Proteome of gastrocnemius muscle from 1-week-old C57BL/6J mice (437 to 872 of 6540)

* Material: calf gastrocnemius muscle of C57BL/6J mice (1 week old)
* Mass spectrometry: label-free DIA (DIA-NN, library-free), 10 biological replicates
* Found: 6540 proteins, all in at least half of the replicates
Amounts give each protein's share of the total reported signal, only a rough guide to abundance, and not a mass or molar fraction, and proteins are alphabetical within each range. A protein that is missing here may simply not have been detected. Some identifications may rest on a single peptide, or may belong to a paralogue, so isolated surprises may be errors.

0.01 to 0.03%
* Aadat
* Abcb6
* Acads
* Acadvl
* Acin1
* Acot2
* Acp1
* Actn1
* Actr2
* Adipoq
* Adss1
* Agl
* Ahcy
* Ahnak2
* Aimp1
* Akap12
* Akr1e2
* Aldh2
* Aldoart2
* Alyref
* Amdhd1
* Ampd1
* Ap2s1
* Apoa2
* Apoe
* Apoh
* Arf2
* Arf4
* Arf5
* Arpc4
* Arpc5
* Arsi/Arsj
* Aspn
* Atp1a1
* Atp1b1
* Atp1b2
* Atp5mj
* AW551984
* Bag3
* Btf3
* Btf3l4
* C1qbp
* Cacna2d1
* Cald1
* Canx
* Cap1
* Cap2
* Capns1
* Caprin1
* Capza2
* Capzb
* Cav3
* Cavin4
* Cbx5
* Ccdc138
* Ccdc190
* Cct2
* Cct3
* Cct4
* Cct5
* Cct6a
* Cct7
* Cct8
* Cd34
* Cd44
* Cd9
* Cd93
* Cdc42
* Cdh13
* Cdv3
* Cenpt
* Chchd2
* Chmp4b
* Ckb
* Clic1
* Cltc
* Cmpk1
* Cnksr2
* Cnn3
* Cnpy2
* Col12a1
* Col3a1
* Col4a1
* Col5a3
* Cotl1
* Cox17
* Cpt1b
* Crkl
* Ctsb
* Ctsd
* Cttn
* Cubn
* Cuta
* Cyb5a
* Cyb5b
* Dag1
* Dars1
* Dctn2
* Ddah1
* Ddah2
* Ddost
* Ddx39b
* Ddx3x
* Ddx5
* Decr1
* Dlk1
* Dmd
* Dnaja2
* Dpt
* Dpysl2
* Dstn
* Dync1h1
* Dynlrb1
* Ech1
* Eci1
* Efhd2
* Ehd1
* Ehd2
* Ehd4
* Eif3j1/Eif3j2
* Eif4b
* Eif4h
* Elob
* Ephb6
* Ergic3
* Erh
* Erp29
* Erp44
* Esd
* Etfdh
* Ewsr1
* Fam136a
* Fam162a
* Fam83b
* Fbp1
* Fhl3
* Fitm1
* Fkbp10
* Flna
* Fn1
* Fscn1
* Ftl1
* Fubp1
* Fxr1
* Fxyd1
* Gatd3
* Glrx3
* Glud1
* Gmpr
* Gnai2
* Gnb2
* Gng5
* Got1
* Gpc1
* Gprc5d
* Grm5
* Gsn
* Gstm2
* Gstp1
* H1-3
* H2ac21
* Hdgf
* Hdlbp
* Hnrnpa1
* Hnrnpc
* Hnrnpdl
* Hnrnpm
* Hpx
* Hrc
* Hsp90aa1
* Hspa4
* Hspg2
* Idh3g
* Igf2
* Igf2r
* Ighg2b
* Ighg2c
* Igkc
* Igkv17-121
* Immt
* Islr
* Jsrp1
* Khdrbs1
* Khsrp
* Klhl31
* Kng1
* Kpnb1
* Krt1
* Krt10
* Krt19
* Ktn1
* Lama2
* Lama4
* Lamp2
* Lasp1
* Lcp1
* Ldhb
* Lman1
* Lman2
* Lmcd1
* Lmnb1
* Lmnb2
* Lrrc59
* Lrrk2
* Lsm3
* Macrod1
* Macroh2a1
* Mapk1
* Mat2a
* Mcam
* Mettl13
* Mrpl12
* Mt-Cyb
* Mtco1
* Mtnd1
* Mtpn
* Myadm
* Mybph
* Nap1l1
* Naxe
* Ndufa10
* Ndufa11
* Ndufa12
* Ndufa3
* Ndufa5
* Ndufa6
* Ndufa8
* Ndufa9
* Ndufab1
* Ndufb11
* Ndufb4
* Ndufb5
* Ndufb7
* Ndufb9
* Ndufc2
* Ndufs2
* Ndufs3
* Ndufs7
* Ndufv1
* Nedd4
* Nedd8
* Nefl
* Nefm
* Nes
* Nexn
* Nid2
* Nipsnap2
* Nnt
* Nol3
* Npc2
* Nsfl1c
* Nucks1
* Nutf2
* Pa2g4
* Pabpc1
* Pcbp2
* Pcna
* Pdcd5
* Pdhx
* Pfdn1
* Pfdn2
* Pfdn5
* Pgls
* Pgrmc1
* Pgrmc2
* Phb1
* Phb2
* Pla2r1
* Plin3
* Plin4
* Pmp2
* Ppic
* Ppp1ca
* Ppp1r3a
* Ppp2ca
* Ppp3ca
* Ppp3r1
* Prdm8
* Prdx3
* Prkacb
* Prkcsh
* Prph
* Prxl2b
* Psma1
* Psma2
* Psma3
* Psma4
* Psma5
* Psma6
* Psma7
* Psmb1
* Psmb2
* Psmc1
* Psmc3
* Psmc4
* Psmc6
* Psmd2
* Psmd4
* Psmd7
* Psme1
* Ptma
* Ptpro
* Pzp
* Qdpr
* Qki
* Rab10
* Rab11b
* Rab14
* Rab1a
* Rad23b
* Ranbp1
* Rap1b
* Rbbp7
* Rbm8a
* Rbmx
* Rcn1
* Rnps1
* Rpl15
* Rpl17
* Rpl18a
* Rpl21
* Rpl23a
* Rpl24
* Rpl28
* Rpl29
* Rpl3
* Rpl31
* Rpl32
* Rpl36a
* Rpl38
* Rpl5
* Rplp1
* Rpn1
* Rps15
* Rps23
* Rps24
* Rps27
* Rps29
* Rrbp1
* Rsu1
* RTRAF
* Ryr1
* S100a10
* S1pr1
* Samm50
* Sar1b
* Sarnp
* Scp2
* Sdhc
* Sec61b
* Serpina1b
* Serpinc1
* Set
* Sf3b2
* Sfpq
* Sgca
* Sgta
* Sh3bgr
* Sh3bgrl
* Sh3bgrl3
* Sh3gl1
* Skp1
* Smdt1
* Smpx
* Smtnl1
* Smtnl2
* Smyd1
* Snrpb
* Snrpd3
* Snrpe
* Snrpg
* Snu13
* Snx12
* Snx3
* Sod2
* Sparc
* Sptbn1
* Sri
* Srp54c
* Srsf6
* Srsf7
* Stbd1
* Stim1
* Stmn1
* Sub1
* Surf4
* Syncrip
* Synpo2
* Synpo2l
* Sypl2
* Tacc1
* Tagln
* Taldo1
* Tbc1d8b
* Tbca
* Tcap
* Tceal5
* Tceal7
* Tcp1
* Timm13
* Tkt
* Tln1
* Tmed9
* Tmem232
* Tmod4
* Tmpo
* Tnnc1
* Tnnt2
* Tomm20
* Tomm22
* Tpd52l2
* Trdn
* Trim28
* Trim54
* Tubb2b
* Tufm
* Txndc12
* Txndc17
* Txndc5
* Txnl1
* Uba1
* Ube2d2
* Ube2i
* Ube2l3
* Ube2m
* Ubqln1
* Ubxn1
* Ubxn2b
* Uchl1
* Vamp3
* Vapb
* Vat1
* Vcan
* Vdac3
* Xirp1
* Zfp334